== Canis lupus B cell receptor associated protein 31 (BCAP31) ==

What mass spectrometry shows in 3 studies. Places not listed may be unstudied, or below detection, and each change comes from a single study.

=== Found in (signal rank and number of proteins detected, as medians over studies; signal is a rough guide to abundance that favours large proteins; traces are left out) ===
* MDCK cells (Canis lupus familiaris with Influenza A virus) | rank 740 of 1300 (1 study)
* endothelial colony-forming cells | rank 1700 of 7200 (1 study)
* SI-6 cells (Canis lupus familiaris with Influenza A virus) | rank 780 of 1300 (1 study)

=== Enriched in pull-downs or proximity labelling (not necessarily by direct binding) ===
* OSBP-TurboID vs wild-type cells without TurboID [streptavidin pull-downs from canine MDCK cells stably expressing OSBP-TurboID-HA vs streptavidin pull-downs from wild-type canine MDCK cells without TurboID]: quantified only in DMSO (n=3)